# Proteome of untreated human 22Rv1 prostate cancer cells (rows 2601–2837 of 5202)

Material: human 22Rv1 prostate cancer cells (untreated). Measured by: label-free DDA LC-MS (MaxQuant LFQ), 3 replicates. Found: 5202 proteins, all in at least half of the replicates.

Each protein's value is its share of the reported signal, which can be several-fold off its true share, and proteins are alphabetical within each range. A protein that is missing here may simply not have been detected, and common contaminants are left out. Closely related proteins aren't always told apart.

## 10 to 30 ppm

• AATF
• ACAD10
• ACOX3
• ACP3
• ADPGK
• ANAPC7
• AP1G2
• AP2S1
• AR
• ARIH1
• ARPC1B
• ARPC5L
• ARSA
• ASRGL1
• ATG7
• ATL2
• ATP6AP2
• ATPAF2
• BAIAP2
• BCKDHB
• BCS1L
• BORCS6
• BPNT2
• BTAF1
• C11orf54
• CAMSAP1
• CBR4
• CC2D1A
• CCDC12
• CDIPT
• CDK5RAP2
• CHD2
• CHMP3
• CHMP6
• CHPT1
• CHUK
• CLASP1
• CLPTM1L
• CNOT11
• CNOT2
• COG2
• COPS7A
• CPSF3
• CREG1
• CTAG2
• CTBP2
• CUX1
• CZIB
• DCTN4
• DDX52
• DDX59
• DERL1
• DHX29
• DIMT1
• DIS3L2
• DNAAF5
• DNAJC2
• DRAP1
• DUSP23
• EHD4
• EIF2B5
• EML2
• EPCAM
• EPS15
• EPS8L1
• ERLIN1
• EVPL
• EXOC1
• EXOC5
• EXOSC4
• EXOSC5
• EXOSC9
• FAHD2A/FAHD2B
• FANCI
• FASTKD2
• FBXO22
• FERMT2
• FIBP
• FNTA
• FSCN1
• GCHFR
• GINS4
• GMDS
• GOLM2
• GPD1L
• GPR89B/GPR89A
• GTF3C2
• GTF3C3
• HACL1
• HERC4
• HLA-B
• HM13
• HOOK1
• HSP90AB4P
• ILK
• IMP3
• IRF2BP1
• KIF2A
• LACTB
• LANCL2
• LMTK2
• LPCAT1
• LSM14A
• LSM14B
• MARS2
• MDN1
• MED1
• MED23
• MED4
• MFAP1
• MGME1
• MLF2
• MMS19
• MPG
• MPI
• MRPL10
• MRPL18
• MRPL20
• MRPL50
• MRPS14
• MRPS16
• MRPS30
• MRPS33
• MTCH1
• MTX1
• MVK
• MYLK
• NBAS
• NCOR1
• NDUFAF2
• NDUFAF4
• NEK7
• NMNAT1
• NOL10
• NPM3
• NT5C2
• NUDT16
• NUP58
• OSGEP
• OXA1L
• PCYT2
• PDCL3
• PI4KA
• PIN4
• PKP2
• PLD3
• POGLUT3
• POLD2
• POLR3A
• POLR3C
• PPFIA1
• PPFIBP1
• PPIE
• PPP3R1
• PPP4C
• PRPF38A
• PRPF38B
• PRPS2
• PSMD10
• PSMG2
• PTDSS1
• PTRH2
• PURA
• PWP1
• PXMP4
• RAB11FIP1
• RAB3D
• RAB3GAP1
• RBBP9
• RBMY1D/RBMY1E/RBMY1B/…
• RCC1L
• RCOR1
• RIOX2
• RLIG1
• RNF20
• RP2
• RPAP3
• RRAGC/RRAGD
• S100P
• SBNO1
• SEC62
• SGSH
• SIL1
• SIRT5
• SLC29A1
• SLC30A9
• SLC35B2
• SLC43A2
• SMARCA2
• SMPDL3B
• SNX9
• SOS1
• SPINT2
• STAM
• STAMBP
• STBD1
• TATDN1
• TATDN3
• TFIP11
• THOC5
• THOC6
• TMBIM6
• TMEM11
• TMEM41B
• TMEM63B
• TOLLIP
• TOM1
• TOMM5
• TP53RK
• TRIP12
• TYMP
• UBE2H
• UBE2T
• UBL4A
• UBR7
• UBXN6
• UHRF1
• UTP25
• UTP3
• UTP4
• VAMP3
• VPS11
• VPS25
• VPS26B
• VPS36
• VPS50
• VPS51
• WASHC2C/WASHC2A
• WDR33
• WDR45B
• WDR46
• WDR75
• ZCCHC8
• ZFPL1
• ZFYVE19
• ZNF503
• ZRANB2